Hnrnpul1 – Heterogeneous nuclear ribonucleoprotein U-like 1, Rattus norvegicus

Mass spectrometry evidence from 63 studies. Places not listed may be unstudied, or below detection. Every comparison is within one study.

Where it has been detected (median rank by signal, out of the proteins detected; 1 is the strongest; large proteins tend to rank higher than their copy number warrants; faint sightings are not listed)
  bone marrow mesenchymal stromal cells; #260 of 7300 (1 study)
  thymus; #310 of 3800 (1 study)
  R28 cells; #550 of 4200 (1 study)
  ovary; #440 of 2400 (1 study)
  neurointermediate lobe of pituitary; #800 of 7400 (2 studies, 780 to 820)
  heart primordium; #890 of 7200 (1 study)
  INS-1 cells; #800 of 5000 (1 study)
  primitive heart tube; #960 of 7100 (1 study)
  testis; #820 of 4400 (2 studies, 580 to 1100)
  NR8383 cells; #960 of 6000 (1 study)
  lung; #1200 of 7600 (2 studies, 1200 to 1300)
  atrial cardiomyocytes; #960 of 4400 (1 study)
  INS-1E cells; #1300 of 6300 (2 studies, 710 to 1900)
  cultured neuronal cells; #1400 of 6300 (1 study)
  oligodendrocyte precursor cells; #1100 of 3400 (1 study)
  RCS cells; #1100 of 3400 (1 study)
  astrocytes; #1100 of 3700 (1 study)
  cortical neurons; #1400 of 4700 (1 study)
  cerebellum molecular layer; #1600 of 5100 (1 study)
  PC12 cells; #1400 of 3700 (2 studies, 1200 to 1500)
  prostate; #1500 of 3900 (1 study)
  cardiomyocyte-neuron co-culture; #1200 of 2500 (1 study)
  neocortex; #1400 of 3300 (1 study)
  spermatids; #1600 of 4200 (1 study)
  right atrium; #2000 of 5700 (1 study)
  liver; #1600 of 3600 (8 studies, middle half 970 to 2000)
  frontal cortex; #2000 of 5800 (2 studies, 670 to 3400)
  skeletal muscle; #1600 of 3400 (1 study)
  kidney; #2300 of 7300 (3 studies, 1700 to 2900)
  left atrium; #2100 of 5600 (1 study)
  cardiomyocytes; #1800 of 4000 (3 studies, 1100 to 2100)
  spermatocytes; #1900 of 4300 (1 study)
  hippocampus; #2100 of 5200 (6 studies, 1200 to 3500)
  cochlea; #1300 of 2000 (1 study)
  medial amygdala; #2000 of 4500 (1 study)
  right ventricle; #2200 of 5300 (1 study)
  nucleus accumbens; #2400 of 5900 (2 studies, 2200 to 2600)
  cerebellar white matter; #2200 of 4900 (1 study)
  medial prefrontal cortex; #2100 of 4500 (1 study)
  kidney tubules; #2500 of 5900 (1 study)
  left ventricle; #2400 of 5400 (1 study)
  Sertoli cells; #2200 of 4400 (1 study)
  heart; #2400 of 5400 (4 studies, 1800 to 2900)
  glomerulus; #2700 of 6200 (1 study)
  submandibular gland; #2400 of 4700 (1 study)
  heart left ventricle; #2100 of 3400 (3 studies, 350 to 2300)
  cardiac fibroblasts; #1900 of 2800 (1 study)
  trigeminal ganglion; #3000 of 4800 (1 study)

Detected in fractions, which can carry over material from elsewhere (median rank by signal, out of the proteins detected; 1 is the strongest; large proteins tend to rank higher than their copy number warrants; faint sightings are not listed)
  L6 myoblasts, membranes; #400 of 6200 (1 study)
  INS-1E cells, membranes; #830 of 9300 (1 study)
  cardiomyocytes, membranes and myofilaments; #390 of 1500 (1 study)
  liver, microsomes; #800 of 5400 (1 study)
  INS-1E cells, nucleus; #1700 of 9300 (1 study)

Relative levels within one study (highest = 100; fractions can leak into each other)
  testis 100, lung 41, kidney 27, skeletal muscle 26
  microvascular fragment spheroids 100, angiotumoroids 66, tumor cell spheroids 43
  fractions of INS-1E cells: membranes 100, nucleus 54, whole 38, cytoplasm 6

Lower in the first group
  angiotumoroid (tumor cells plus microvascular fragments) vs microvascular fragment spheroid — angiotumoroids of primary rat breast tumor cells co-cultured with adipose-derived microvascular fragments in low-attachment culture vs spheroids of rat adipose-derived microvascular fragments grown in low-attachment culture — 1.5x (n=4)
  3 days of differentiation vs undifferentiated myoblasts — membrane-enriched fraction of rat L6 myoblast cell line differentiated into myotubes — 1.3x (n=3)
  7-day myotubes vs undifferentiated myoblasts — membrane-enriched fraction of rat L6 myoblast cell line differentiated into myotubes — 1.4x (n=3)

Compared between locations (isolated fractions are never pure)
  cytoplasm vs total lysate — Rattus norvegicus INS-1E cells — 7.2x lower (n=3)
  membrane fraction vs total lysate — Rattus norvegicus INS-1E cells — 2.2x higher (n=3)
  testis vs kidney — Rattus norvegicus — 3.7x higher (n=4)
  testis vs liver — Rattus norvegicus — 3.2x higher (n=3)